## PS 20:3_22:6

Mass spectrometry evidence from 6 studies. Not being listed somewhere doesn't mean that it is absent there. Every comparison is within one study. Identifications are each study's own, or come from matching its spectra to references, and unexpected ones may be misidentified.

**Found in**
* 1771 cells (Canis lupus familiaris) | 1 study
* 17CM98 cells (Canis lupus familiaris) | 1 study
* Abram cells (Canis lupus familiaris) | 1 study
* Bliley cells (Canis lupus familiaris) | 1 study
* C2 cells (Canis lupus familiaris) | 1 study
* CML10C2 cells (Canis lupus familiaris) | 1 study
* CML6M cells (Canis lupus familiaris) | 1 study
* CMT12 cells (Canis lupus familiaris) | 1 study
* CMT27 cells (Canis lupus familiaris) | 1 study
* CTAC cells (Canis lupus familiaris) | 1 study
* Cindy-HSA cells (Canis lupus familiaris) | 1 study
* D17 cells (Canis lupus familiaris) | 1 study
* DH82 cells (Canis lupus familiaris) | 1 study
* Den-HSA cells (Canis lupus familiaris) | 1 study
* Gracie cells (Canis lupus familiaris) | 1 study
* HMPOS cells (Canis lupus familiaris) | 1 study
* Jones cells (Canis lupus familiaris) | 1 study
* Kinsey cells (Canis lupus familiaris) | 1 study
* McKinley cells (Canis lupus familiaris) | 1 study
* Moresco cells (Canis lupus familiaris) | 1 study
* Nike cells (Canis lupus familiaris) | 1 study
* OS24 cells (Canis lupus familiaris) | 1 study
* OSA8 cells (Canis lupus familiaris) | 1 study
* PARKS cells (Canis lupus familiaris) | 1 study
* SB cells (Canis lupus familiaris) | 1 study
* STSA-1 cells (Canis lupus familiaris) | 1 study
* Tyler1 cells (Canis lupus familiaris) | 1 study
* Tyler2 cells (Canis lupus familiaris) | 1 study
* Yamane cells (Canis lupus familiaris) | 1 study
* RCC4 cells (Homo sapiens) | 1 study
* dorsolateral prefrontal cortex (Homo sapiens) | 1 study
* brain (Mesocricetus auratus) | 1 study
* lung (Mus musculus) | 1 study
* lung (Mus musculus with Mycobacterium tuberculosis) | 1 study

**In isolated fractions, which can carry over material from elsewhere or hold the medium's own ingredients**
* heart, mitochondria (Mus musculus) | 1 study